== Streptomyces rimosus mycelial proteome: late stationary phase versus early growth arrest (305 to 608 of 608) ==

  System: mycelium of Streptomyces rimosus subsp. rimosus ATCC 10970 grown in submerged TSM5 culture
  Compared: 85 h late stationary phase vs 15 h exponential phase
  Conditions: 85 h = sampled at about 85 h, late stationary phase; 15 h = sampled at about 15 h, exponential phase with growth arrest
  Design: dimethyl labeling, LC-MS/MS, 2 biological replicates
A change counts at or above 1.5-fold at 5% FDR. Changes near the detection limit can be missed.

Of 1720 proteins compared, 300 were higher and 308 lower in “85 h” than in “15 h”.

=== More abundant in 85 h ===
Id	Description	Fold	Replicates agreeing	q
CP048261.1_prot_QST82073.1_3868	aldo/keto reductase	4.7×	2/2	0.03
CP048261.1_prot_QST85161.1_7522	methyltransferase	4.7×	2/2	0.03
CP048261.1_prot_QST79974.1_1414	glycerophosphodiester phosphodiesterase	4.7×	2/2	0.03
CP048261.1_prot_QST84667.1_6888	aspartate aminotransferase family protein	4.7×	2/2	0.04
CP048261.1_prot_QST86510.1_7842	nitroreductase family deazaflavin-dependent oxidoreductase	4.7×	2/2	0.03
CP048261.1_prot_QST85442.1_7865	DUF4073 domain-containing protein	4.7×	2/2	0.04
sbnB	2,3-diaminopropionate biosynthesis protein SbnB	4.6×	2/2	0.03
CP048261.1_prot_QST85318.1_7706	universal stress protein	4.6×	2/2	0.03
CP048261.1_prot_QST80491.1_2019	TIGR03085 family protein	4.5×	2/2	0.03
CP048261.1_prot_QST81980.1_3756	Uma2 family endonuclease	4.5×	2/2	0.03
CP048261.1_prot_QST85719.1_1416	bifunctional metallophosphatase/5-nucleotidase	4.5×	2/2	0.03
CP048261.1_prot_QST82029.1_3818	glycoside hydrolase family 65 protein	4.4×	2/2	0.03
CP048261.1_prot_QST78977.1_239	glycine amidinotransferase	4.4×	2/2	0.03
CP048261.1_prot_QST80166.1_1636	homogentisate 1,2-dioxygenase	4.3×	2/2	0.03
CP048261.1_prot_QST85910.1_2877	sugar phosphate isomerase/epimerase	4.3×	2/2	0.03
CP048261.1_prot_QST82817.1_4728	VOC family protein	4.3×	2/2	0.03
CP048261.1_prot_QST85285.1_7665	SDR family NAD(P)-dependent oxidoreductase	4.3×	2/2	0.04
CP048261.1_prot_QST80569.1_2105	2-hydroxyacid dehydrogenase	4.3×	2/2	0.04
CP048261.1_prot_QST85158.1_7519	SAM-dependent methyltransferase	4.2×	2/2	0.03
iolD	3D-(3,5/4)-trihydroxycyclohexane-1,2-dione acylhydrolase (decyclizing)	4.2×	2/2	0.03
CP048261.1_prot_QST83887.1_5960	DNA starvation/stationary phase protection protein	4.2×	2/2	0.03
CP048261.1_prot_QST85667.1_968	alpha/beta hydrolase	4.2×	2/2	0.03
CP048261.1_prot_QST86165.1_5155	ABC transporter permease	4.1×	2/2	0.04
CP048261.1_prot_QST79647.1_1035	aminotransferase class IV family protein	4×	2/2	0.04
CP048261.1_prot_QST80268.1_1760	acetyltransferase	4×	2/2	0.04
CP048261.1_prot_QST80614.1_2157	bifunctional adenosylcobinamide kinase/adenosylcobinamide-phosphate guanylyltransferase	3.8×	2/2	0.03
CP048261.1_prot_QST81479.1_3181	imidazolonepropionase	3.8×	2/2	0.03
CP048261.1_prot_QST85289.1_7670	DegT/DnrJ/EryC1/StrS family aminotransferase	3.8×	2/2	0.03
CP048261.1_prot_QST84043.1_6152	2,3-dihydro-2,3-dihydroxybenzoate dehydrogenase	3.8×	2/2	0.04
CP048261.1_prot_QST85253.1_7624	non-ribosomal peptide synthetase	3.8×	2/2	0.03
CP048261.1_prot_QST84864.1_7123	acyl-CoA thioesterase II	3.8×	2/2	0.04
CP048261.1_prot_QST82700.1_4596	glutamate decarboxylase	3.7×	2/2	0.03
CP048261.1_prot_QST80068.1_1520	proteasome accessory factor PafA2	3.6×	2/2	0.03
CP048261.1_prot_QST82904.1_4827	trehalose-6-phosphate synthase	3.6×	2/2	0.03
CP048261.1_prot_QST80416.1_1928	maleylpyruvate isomerase family mycothiol-dependent enzyme	3.6×	2/2	0.03
CP048261.1_prot_QST80949.1_2555	organic hydroperoxide resistance protein	3.5×	2/2	0.03
CP048261.1_prot_QST80361.1_1866	DUF839 domain-containing protein	3.5×	2/2	0.03
CP048262.1_prot_QST86593.1_82	hypothetical protein	3.5×	2/2	0.03
pgl	6-phosphogluconolactonase	3.5×	2/2	0.03
CP048261.1_prot_QST82738.1_4638	SAM-dependent methyltransferase	3.5×	2/2	0.04
CP048261.1_prot_QST83074.1_5024	carboxymuconolactone decarboxylase family protein	3.4×	2/2	0.03
corA	magnesium/cobalt transporter CorA	3.4×	2/2	0.03
CP048261.1_prot_QST80670.1_2229	glycoside hydrolase family 13 protein	3.4×	2/2	0.04
CP048261.1_prot_QST81126.1_2771	superoxide dismutase	3.4×	2/2	0.03
CP048261.1_prot_QST84872.1_7131	FAD-binding oxidoreductase	3.4×	2/2	0.04
CP048261.1_prot_QST79954.1_1393	aminodeoxychorismate lyase	3.4×	2/2	0.03
CP048261.1_prot_QST81343.1_3028	NAD(P)/FAD-dependent oxidoreductase	3.4×	2/2	0.04
hydA	dihydropyrimidinase	3.4×	2/2	0.03
CP048261.1_prot_QST81342.1_3027	VOC family protein	3.3×	2/2	0.04
pafA	Pup--protein ligase	3.3×	2/2	0.04
CP048261.1_prot_QST81775.1_3524	LLM class F420-dependent oxidoreductase	3.3×	2/2	0.03
egtD	L-histidine N(alpha)-methyltransferase	3.3×	2/2	0.03
CP048261.1_prot_QST83191.1_5162	thioredoxin domain-containing protein	3.3×	2/2	0.03
CP048261.1_prot_QST84411.1_6580	O-acetyl-ADP-ribose deacetylase	3.2×	2/2	0.04
leuC	3-isopropylmalate dehydratase large subunit	3.2×	2/2	0.04
CP048261.1_prot_QST81326.1_3008	MBL fold metallo-hydrolase	3.2×	2/2	0.04
iolB	5-deoxy-glucuronate isomerase	3.2×	2/2	0.03
CP048261.1_prot_QST82714.1_4611	zinc-dependent metalloprotease	3.2×	2/2	0.03
CP048261.1_prot_QST80389.1_1898	glucose-6-phosphate dehydrogenase	3.2×	2/2	0.04
CP048261.1_prot_QST81981.1_3757	hypothetical protein	3.2×	2/2	0.04
CP048261.1_prot_QST83657.1_5700	aldo/keto reductase	3.2×	2/2	0.04
CP048261.1_prot_QST81345.1_3030	FAD-binding protein	3.2×	2/2	0.04
CP048261.1_prot_QST82282.1_4111	3-hydroxyacyl-CoA dehydrogenase	3.1×	2/2	0.04
CP048261.1_prot_QST86302.1_6283	sugar ABC transporter substrate-binding protein	3.1×	2/2	0.04
CP048261.1_prot_QST80141.1_1605	NUDIX domain-containing protein	3.1×	2/2	0.04
CP048261.1_prot_QST82824.1_4735	NAD(P)H-dependent oxidoreductase	3.1×	2/2	0.04
CP048261.1_prot_QST81931.1_3700	SDR family oxidoreductase	3.1×	2/2	0.04
CP048261.1_prot_QST80273.1_1765	YbhB/YbcL family Raf kinase inhibitor-like protein	3.1×	2/2	0.04
manA	mannose-6-phosphate isomerase, class I	3.1×	2/2	0.04
tal	transaldolase	3.1×	2/2	0.04
CP048261.1_prot_QST85096.1_7432	NUDIX hydrolase	3.1×	2/2	0.05
bfr	bacterioferritin	3×	2/2	0.04
leuD	3-isopropylmalate dehydratase small subunit	3×	2/2	0.04
CP048261.1_prot_QST84423.1_6594	acyl-CoA dehydrogenase	3×	2/2	0.04
CP048261.1_prot_QST84908.1_7181	lactonase family protein	3×	2/2	0.04
CP048261.1_prot_QST84237.1_6383	nitrite/sulfite reductase	3×	2/2	0.04
CP048261.1_prot_QST83374.1_5373	catalase	3×	2/2	0.04
CP048261.1_prot_QST81867.1_3631	bifunctional ADP-dependent NAD(P)H-hydrate dehydratase/NAD(P)H-hydrate epimerase	3×	2/2	0.04
CP048261.1_prot_QST84489.1_6675	methyltransferase domain-containing protein	3×	2/2	0.04
hpnH	adenosyl-hopene transferase HpnH	3×	2/2	0.04
mtnA	S-methyl-5-thioribose-1-phosphate isomerase	2.9×	2/2	0.04
CP048261.1_prot_QST79596.1_980	glutathione peroxidase	2.9×	2/2	0.04
pdxH	pyridoxamine 5-phosphate oxidase	2.9×	2/2	0.04
CP048261.1_prot_QST81512.1_3220	class I SAM-dependent methyltransferase	2.9×	2/2	0.04
CP048261.1_prot_QST80262.1_1754	ABC transporter substrate-binding protein	2.9×	2/2	0.04
CP048261.1_prot_QST86045.1_4039	NADP-dependent oxidoreductase	2.9×	2/2	0.04
CP048261.1_prot_QST79863.1_1289	6,7-dimethyl-8-ribityllumazine synthase	2.9×	2/2	0.04
opcA	glucose-6-phosphate dehydrogenase assembly protein OpcA	2.9×	2/2	0.04
CP048261.1_prot_QST86047.1_4051	Uma2 family endonuclease	2.9×	2/2	0.04
proP	glycine betaine/L-proline transporter ProP	2.8×	2/2	0.04
CP048261.1_prot_QST80673.1_2232	bifunctional	2.8×	2/2	0.04
CP048261.1_prot_QST83697.1_5747	citramalate synthase	2.8×	2/2	0.04
CP048261.1_prot_QST86342.1_6595	MaoC family dehydratase	2.8×	2/2	0.04
CP048261.1_prot_QST84850.1_7106	methyltransferase domain-containing protein	2.8×	2/2	0.04
CP048261.1_prot_QST80631.1_2178	TIGR01777 family protein	2.8×	2/2	0.04
CP048261.1_prot_QST81620.1_3346	MBL fold metallo-hydrolase	2.7×	2/2	0.04
CP048261.1_prot_QST84424.1_6596	CoA ester lyase	2.7×	2/2	0.04
CP048261.1_prot_QST85742.1_1631	aldehyde dehydrogenase family protein	2.7×	2/2	0.04
CP048261.1_prot_QST82118.1_3925	aspartate aminotransferase family protein	2.7×	2/2	0.04
CP048261.1_prot_QST84825.1_7071	2-hydroxyacid dehydrogenase	2.7×	2/2	0.04
rocD	ornithine--oxo-acid transaminase	2.7×	2/2	0.04
CP048261.1_prot_QST81609.1_3333	molybdopterin molybdotransferase MoeA	2.6×	2/2	0.04
metH	methionine synthase	2.6×	2/2	0.04
CP048261.1_prot_QST85672.1_1020	acyl-CoA synthetase	2.6×	2/2	0.04
CP048261.1_prot_QST80998.1_2616	SDR family NAD(P)-dependent oxidoreductase	2.6×	2/2	0.04
CP048261.1_prot_QST85890.1_2742	rod shape-determining protein	2.6×	2/2	0.04
CP048261.1_prot_QST83966.1_6053	VOC family protein	2.6×	2/2	0.04
CP048261.1_prot_QST81624.1_3352	amidohydrolase	2.6×	2/2	0.04
cysD	sulfate adenylyltransferase subunit CysD	2.6×	2/2	0.04
mug	G/U mismatch-specific DNA glycosylase	2.6×	2/2	0.04
CP048261.1_prot_QST78968.1_229	amino acid adenylation domain-containing protein	2.6×	2/2	0.04
CP048261.1_prot_QST80246.1_1735	glycoside hydrolase family 15 protein	2.5×	2/2	0.04
CP048261.1_prot_QST81246.1_2913	NAD(P)H-binding protein	2.5×	2/2	0.04
gnd	decarboxylating 6-phosphogluconate dehydrogenase	2.5×	2/2	0.04
CP048261.1_prot_QST82267.1_4095	response regulator transcription factor	2.5×	2/2	0.04
CP048261.1_prot_QST81480.1_3184	urocanate hydratase	2.5×	2/2	0.04
CP048261.1_prot_QST80699.1_2263	hypothetical protein	2.5×	2/2	0.05
CP048261.1_prot_QST79329.1_657	nucleoside hydrolase	2.5×	2/2	0.05
CP048261.1_prot_QST82375.1_4218	cystathionine gamma-lyase	2.5×	2/2	0.04
CP048261.1_prot_QST83226.1_5207	PhoH family protein	2.5×	2/2	0.04
CP048261.1_prot_QST80276.1_1768	SPFH/Band 7/PHB domain protein	2.4×	2/2	0.04
CP048261.1_prot_QST80975.1_2588	FAD-dependent oxidoreductase	2.4×	2/2	0.05
CP048261.1_prot_QST84155.1_6284	sugar ABC transporter ATP-binding protein	2.4×	2/2	0.05
CP048261.1_prot_QST85812.1_2156	hypothetical protein	2.4×	2/2	0.05
CP048261.1_prot_QST82554.1_4428	class I SAM-dependent methyltransferase	2.4×	2/2	0.04
trpC	indole-3-glycerol phosphate synthase TrpC	2.4×	2/2	0.04
CP048261.1_prot_QST84573.1_6775	VOC family protein	2.4×	2/2	0.04
CP048261.1_prot_QST82830.1_4741	folate-binding protein YgfZ	2.4×	2/2	0.04
prcA	proteasome subunit alpha	2.3×	2/2	0.04
CP048261.1_prot_QST82275.1_4103	potassium channel family protein	2.3×	2/2	0.04
proC	pyrroline-5-carboxylate reductase	2.3×	2/2	0.04
CP048261.1_prot_QST79665.1_1056	acetoacetate--CoA ligase	2.3×	2/2	0.05
CP048261.1_prot_QST84232.1_6378	sulfate adenylyltransferase	2.3×	2/2	0.05
prcB	proteasome subunit beta	2.3×	2/2	0.04
CP048261.1_prot_QST83415.1_5420	hypothetical protein	2.3×	2/2	0.04
CP048261.1_prot_QST80674.1_2233	glutamine synthetase	2.3×	2/2	0.04
CP048261.1_prot_QST85648.1_818	GAF domain-containing sensor histidine kinase	2.3×	2/2	0.04
CP048261.1_prot_QST80041.1_1491	aldehyde dehydrogenase	2.2×	2/2	0.04
galU	UTP--glucose-1-phosphate uridylyltransferase GalU	2.2×	2/2	0.04
CP048261.1_prot_QST78941.1_196	cupin domain-containing protein	2.2×	2/2	0.04
CP048261.1_prot_QST83905.1_5983	glutamate ABC transporter substrate-binding protein	2.2×	2/2	0.05
CP048261.1_prot_QST83987.1_6077	response regulator	2.2×	2/2	0.04
CP048261.1_prot_QST82249.1_4074	carbon-nitrogen family hydrolase	2.2×	2/2	0.05
CP048261.1_prot_QST83409.1_5414	anti-sigma regulatory factor	2.2×	2/2	0.04
metF	methylenetetrahydrofolate reductase	2.1×	2/2	0.05
CP048261.1_prot_QST81208.1_2870	citrate synthase	2.1×	2/2	0.05
CP048261.1_prot_QST84964.1_7248	helix-turn-helix transcriptional regulator	2.1×	2/2	0.05
CP048261.1_prot_QST80950.1_2556	NADP-dependent oxidoreductase	2.1×	2/2	0.05

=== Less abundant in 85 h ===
Gene or accession	Protein name	Fold	Replicates agreeing	q
CP048261.1_prot_4494	flotillin	3.5×	2/2	0.04
CP048261.1_prot_QST81112.1_2754	trigger factor	3.4×	2/2	0.04
CP048261.1_prot_QST85539.1_7980	cytochrome P450	3.4×	2/2	0.03
CP048261.1_prot_QST83709.1_5761	roadblock/LC7 domain-containing protein	3.4×	2/2	0.04
CP048261.1_prot_QST81468.1_3169	MFS transporter	3.4×	2/2	0.03
CP048261.1_prot_QST79624.1_1010	D-alanine--D-alanine ligase	3.3×	2/2	0.03
CP048261.1_prot_QST82337.1_4174	serine/threonine protein kinase	3.3×	2/2	0.03
CP048261.1_prot_QST84916.1_7189	NADH:flavin oxidoreductase/NADH oxidase	3.3×	2/2	0.03
CP048261.1_prot_QST83733.1_5786	D-alanine--D-alanine ligase	3.3×	2/2	0.03
CP048261.1_prot_QST82109.1_3912	ABC transporter ATP-binding protein	3.3×	2/2	0.04
CP048261.1_prot_QST80896.1_2486	alpha/beta fold hydrolase	3.2×	2/2	0.03
CP048261.1_prot_QST86000.1_3688	hypothetical protein	3.2×	2/2	0.03
CP048261.1_prot_QST79991.1_1432	acetylornithine transaminase	3.2×	2/2	0.03
CP048261.1_prot_QST82046.1_3837	glutamyl-tRNA reductase	3.2×	2/2	0.03
CP048261.1_prot_QST86156.1_5082	ABC transporter ATP-binding protein	3.2×	2/2	0.04
CP048261.1_prot_QST84656.1_6876	glycosyltransferase family 2 protein	3.2×	2/2	0.03
CP048261.1_prot_QST82008.1_3792	hypothetical protein	3.1×	2/2	0.03
recQ	DNA helicase RecQ	3.1×	2/2	0.03
CP048261.1_prot_QST83183.1_5152	MarR family transcriptional regulator	3.1×	2/2	0.04
CP048261.1_prot_QST82589.1_4468	response regulator transcription factor	3.1×	2/2	0.03
bldC	developmental transcriptional regulator BldC	3.1×	2/2	0.03
CP048261.1_prot_QST83090.1_5044	FBP domain-containing protein	3.1×	2/2	0.04
CP048261.1_prot_QST80637.1_2184	DUF4191 domain-containing protein	3.1×	2/2	0.03
CP048261.1_prot_QST81463.1_3164	5-(carboxyamino)imidazole ribonucleotide synthase	3×	2/2	0.03
CP048261.1_prot_QST84417.1_6586	NUDIX hydrolase	3×	2/2	0.04
CP048261.1_prot_QST80336.1_1834	threonine-phosphate decarboxylase	3×	2/2	0.03
ald	alanine dehydrogenase	3×	2/2	0.03
CP048261.1_prot_QST81171.1_2821	hypothetical protein	3×	2/2	0.03
rpsA	30S ribosomal protein S1	3×	2/2	0.03
greA	transcription elongation factor GreA	3×	2/2	0.04
CP048261.1_prot_QST86107.1_4644	L-aspartate oxidase	3×	2/2	0.03
CP048261.1_prot_QST81875.1_3640	ABC-F family ATP-binding cassette domain-containing protein	3×	2/2	0.04
mltG	endolytic transglycosylase MltG	3×	2/2	0.05
CP048261.1_prot_QST83250.1_5234	malonic semialdehyde reductase	3×	2/2	0.03
CP048261.1_prot_QST85597.1_295	amidase domain-containing protein	3×	2/2	0.03
CP048262.1_prot_QST86629.1_126	ParB/RepB/Spo0J family partition protein	3×	2/2	0.03
dnaJ	molecular chaperone DnaJ	2.9×	2/2	0.04
lipA	lipoyl synthase	2.9×	2/2	0.03
CP048261.1_prot_QST83333.1_5328	DUF3107 domain-containing protein	2.9×	2/2	0.03
CP048261.1_prot_QST81984.1_3761	menaquinone biosynthesis protein	2.9×	2/2	0.03
CP048261.1_prot_QST82617.1_4504	penicillin-binding protein	2.9×	2/2	0.04
eccE	type VII secretion protein EccE	2.9×	2/2	0.03
CP048261.1_prot_QST83993.1_6085	flotillin family protein	2.9×	2/2	0.04
CP048261.1_prot_QST83474.1_5493	DUF742 domain-containing protein	2.9×	2/2	0.05
CP048261.1_prot_QST81538.1_3250	50S ribosomal protein L25/general stress protein Ctc	2.9×	2/2	0.04
CP048261.1_prot_QST80905.1_2497	ABC transporter substrate-binding protein	2.9×	2/2	0.03
CP048261.1_prot_QST83330.1_5325	DEAD/DEAH box helicase	2.9×	2/2	0.03
CP048261.1_prot_QST83706.1_5758	HAMP domain-containing protein	2.9×	2/2	0.03
CP048262.1_prot_QST86630.1_127	AAA family ATPase	2.8×	2/2	0.03
CP048261.1_prot_QST81501.1_3209	hypothetical protein	2.8×	2/2	0.03
efeB	deferrochelatase/peroxidase EfeB	2.8×	2/2	0.03
glnA	type I glutamate--ammonia ligase	2.8×	2/2	0.03
CP048261.1_prot_QST83825.1_5892	aldehyde dehydrogenase family protein	2.8×	2/2	0.03
CP048261.1_prot_QST85727.1_1482	translation initiation factor IF-3	2.8×	2/2	0.04
CP048261.1_prot_QST81872.1_3636	phosphoglucosamine mutase	2.8×	2/2	0.03
pruA	L-glutamate gamma-semialdehyde dehydrogenase	2.8×	2/2	0.03
CP048261.1_prot_QST81651.1_3384	transcriptional regulator	2.8×	2/2	0.03
CP048261.1_prot_QST79845.1_1270	hypothetical protein	2.7×	2/2	0.04
CP048261.1_prot_QST83830.1_5898	site-2 protease family protein	2.7×	2/2	0.03
CP048261.1_prot_QST78901.1_149	hypothetical protein	2.7×	2/2	0.04
secD	protein translocase subunit SecD	2.7×	2/2	0.04
groL	chaperonin GroEL	2.7×	2/2	0.04
CP048261.1_prot_QST80393.1_1903	RNA polymerase-binding protein RbpA	2.7×	2/2	0.04
CP048261.1_prot_QST83122.1_5081	BMP family ABC transporter substrate-binding protein	2.7×	2/2	0.03
CP048261.1_prot_QST83707.1_5759	ATP/GTP-binding protein	2.7×	2/2	0.03
CP048261.1_prot_QST83317.1_5310	Sec-independent protein translocase subunit TatB	2.7×	2/2	0.04
CP048261.1_prot_QST82330.1_4167	ParB/RepB/Spo0J family partition protein	2.7×	2/2	0.03
CP048261.1_prot_QST84655.1_6875	CDP-alcohol phosphatidyltransferase family protein	2.7×	2/2	0.04
mgtA	magnesium-translocating P-type ATPase	2.7×	2/2	0.04
CP048261.1_prot_QST83927.1_6008	vitamin B12-dependent ribonucleotide reductase	2.7×	2/2	0.03
CP048261.1_prot_QST83534.1_5562	ATP-binding protein	2.6×	2/2	0.04
lepB	signal peptidase I	2.6×	2/2	0.03
CP048261.1_prot_QST81229.1_2895	hypothetical protein	2.6×	2/2	0.04
CP048261.1_prot_QST81854.1_3615	co-chaperone GroES	2.6×	2/2	0.03
clpX	ATP-dependent Clp protease ATP-binding subunit ClpX	2.6×	2/2	0.03
CP048261.1_prot_QST85734.1_1563	hypothetical protein	2.5×	2/2	0.03
CP048261.1_prot_QST83147.1_5113	purine-nucleoside phosphorylase	2.5×	2/2	0.03
CP048261.1_prot_1570	helix-turn-helix transcriptional regulator	2.5×	2/2	0.03
CP048261.1_prot_QST82294.1_4128	FMN-dependent NADH-azoreductase	2.5×	2/2	0.03
secE	preprotein translocase subunit SecE	2.5×	2/2	0.04
CP048261.1_prot_QST83785.1_5848	elongation factor Ts	2.5×	2/2	0.04
dxs	1-deoxy-D-xylulose-5-phosphate synthase	2.5×	2/2	0.04
CP048261.1_prot_QST85919.1_2953	peptidase	2.4×	2/2	0.04
CP048261.1_prot_QST83924.1_6005	ATP-dependent DNA helicase	2.4×	2/2	0.04
CP048261.1_prot_QST82724.1_4623	betaine/proline/choline family ABC transporter ATP-binding protein	2.4×	2/2	0.04
CP048261.1_prot_QST83992.1_6084	hypothetical protein	2.4×	2/2	0.04
CP048261.1_prot_QST80688.1_2249	ATP-binding cassette domain-containing protein	2.4×	2/2	0.04
CP048261.1_prot_QST80517.1_2048	thioredoxin domain-containing protein	2.4×	2/2	0.04
CP048261.1_prot_QST85385.1_7788	RNA polymerase-binding protein RbpA	2.4×	2/2	0.04
CP048261.1_prot_QST81022.1_2647	glycine--tRNA ligase	2.3×	2/2	0.04
CP048261.1_prot_QST81044.1_2672	PhoH family protein	2.3×	2/2	0.04
eccD	type VII secretion integral membrane protein EccD	2.3×	2/2	0.04
fusA	elongation factor G	2.3×	2/2	0.04
CP048261.1_prot_QST84049.1_6158	VWA domain-containing protein	2.3×	2/2	0.04
CP048261.1_prot_QST80481.1_2009	prolipoprotein diacylglyceryl transferase	2.3×	2/2	0.04
pcrA	DNA helicase PcrA	2.3×	2/2	0.04
infB	translation initiation factor IF-2	2.3×	2/2	0.04
CP048261.1_prot_QST83410.1_5415	GNAT family N-acetyltransferase	2.3×	2/2	0.04
CP048261.1_prot_QST80030.1_1479	RNA methyltransferase	2.3×	2/2	0.04
CP048261.1_prot_QST79874.1_1302	carbon-nitrogen hydrolase family protein	2.3×	2/2	0.04
CP048261.1_prot_QST79895.1_1326	DNA-directed RNA polymerase subunit omega	2.2×	2/2	0.04
CP048261.1_prot_QST79830.1_1255	DinB family protein	2.2×	2/2	0.04
nucS	endonuclease NucS	2.2×	2/2	0.04
CP048261.1_prot_QST82233.1_4057	SseB family protein	2.2×	2/2	0.04
CP048261.1_prot_QST85900.1_2822	acyl-CoA thioesterase	2.2×	2/2	0.04
CP048261.1_prot_QST83232.1_5213	Lsr2 family protein	2.2×	2/2	0.04
argH	argininosuccinate lyase	2.2×	2/2	0.04
CP048261.1_prot_QST81095.1_2733	TIGR03960 family B12-binding radical SAM protein	2.2×	2/2	0.04
ispG	flavodoxin-dependent (E)-4-hydroxy-3-methylbut-2-enyl-diphosphate synthase	2.2×	2/2	0.04
CP048261.1_prot_QST82329.1_4166	AAA family ATPase	2.2×	2/2	0.04
purH	bifunctional phosphoribosylaminoimidazolecarboxamide formyltransferase/IMP cyclohydrolase	2.2×	2/2	0.04
CP048261.1_prot_QST83963.1_6050	phosphodiesterase	2.2×	2/2	0.04
mqnC	dehypoxanthine futalosine cyclase	2.1×	2/2	0.04
CP048261.1_prot_QST81495.1_3203	cystathionine beta-synthase	2.1×	2/2	0.04
CP048261.1_prot_QST83079.1_5030	serine hydroxymethyltransferase	2.1×	2/2	0.05
CP048261.1_prot_QST80233.1_1719	(d)CMP kinase	2.1×	2/2	0.04
CP048261.1_prot_QST82327.1_4164	single-stranded DNA-binding protein	2.1×	2/2	0.04
CP048261.1_prot_QST82679.1_4570	arylamine N-acetyltransferase	2.1×	2/2	0.04
gatA	Asp-tRNA(Asn)/Glu-tRNA(Gln) amidotransferase subunit GatA	2.1×	2/2	0.04
folP	dihydropteroate synthase	2.1×	2/2	0.04
gabT	4-aminobutyrate--2-oxoglutarate transaminase	2.1×	2/2	0.04
pdxS	pyridoxal 5-phosphate synthase lyase subunit PdxS	2.1×	2/2	0.04
CP048261.1_prot_QST81954.1_3728	polyprenyl synthetase family protein	2×	2/2	0.04
CP048261.1_prot_QST80330.1_1828	putative cobaltochelatase	2×	2/2	0.04
CP048261.1_prot_QST82351.1_4188	single-stranded DNA-binding protein	2×	2/2	0.04
CP048261.1_prot_QST80935.1_2537	ACP S-malonyltransferase	2×	2/2	0.04
secF	protein translocase subunit SecF	2×	2/2	0.04
CP048261.1_prot_QST83508.1_5533	transcription termination factor Rho	2×	2/2	0.04
CP048261.1_prot_QST81985.1_3762	cold-shock protein	2×	2/2	0.04
CP048261.1_prot_QST83865.1_5938	type VII secretion protein EccC	2×	2/2	0.05
CP048261.1_prot_QST81311.1_2993	co-chaperone GroES	2×	2/2	0.04
CP048261.1_prot_QST83265.1_5250	APC family permease	2×	2/2	0.05
CP048261.1_prot_QST82439.1_4289	topoisomerase II	2×	2/2	0.04
CP048261.1_prot_QST84898.1_7170	non-ribosomal peptide synthetase	2×	2/2	0.04
CP048261.1_prot_QST83237.1_5218	PadR family transcriptional regulator	2×	2/2	0.04
CP048261.1_prot_QST80577.1_2114	ROK family glucokinase	1.9×	2/2	0.05
CP048261.1_prot_QST82340.1_4177	CCA tRNA nucleotidyltransferase	1.9×	2/2	0.05
CP048261.1_prot_QST83318.1_5312	Mrp/NBP35 family ATP-binding protein	1.9×	2/2	0.04
CP048261.1_prot_975	RNA polymerase sigma factor	1.9×	2/2	0.04
CP048261.1_prot_QST82172.1_3991	NAD-dependent epimerase/dehydratase family protein	1.9×	2/2	0.04
CP048261.1_prot_QST82348.1_4185	aminoacyltransferase	1.9×	2/2	0.04
CP048261.1_prot_QST82741.1_4642	DUF2520 domain-containing protein	1.9×	2/2	0.05
CP048261.1_prot_QST82669.1_4558	cell division protein FtsJ	1.9×	2/2	0.04
CP048261.1_prot_QST83874.1_5947	FAD-dependent thymidylate synthase	1.9×	2/2	0.05
CP048261.1_prot_QST83179.1_5148	hypothetical protein	1.9×	2/2	0.04
CP048261.1_prot_QST82748.1_4651	Lsr2 family protein	1.9×	2/2	0.05
CP048261.1_prot_QST81522.1_3232	nucleoside triphosphate pyrophosphohydrolase	1.9×	2/2	0.04
secY	preprotein translocase subunit SecY	1.9×	2/2	0.04
CP048261.1_prot_QST81870.1_3634	type I pantothenate kinase	1.9×	2/2	0.04
CP048261.1_prot_QST81711.1_3451	hypothetical protein	1.9×	2/2	0.05
CP048261.1_prot_QST83242.1_5223	penicillin-binding protein	1.9×	2/2	0.05
CP048261.1_prot_QST81459.1_3159	acyl-CoA dehydrogenase	1.9×	2/2	0.05
CP048261.1_prot_QST80727.1_2298	helix-turn-helix transcriptional regulator	1.8×	2/2	0.05
CP048261.1_prot_QST83162.1_5128	septum formation inhibitor Maf	1.8×	2/2	0.05
CP048261.1_prot_QST83786.1_5849	UMP kinase	1.8×	2/2	0.05
CP048261.1_prot_QST84674.1_6898	MBL fold metallo-hydrolase	1.8×	2/2	0.05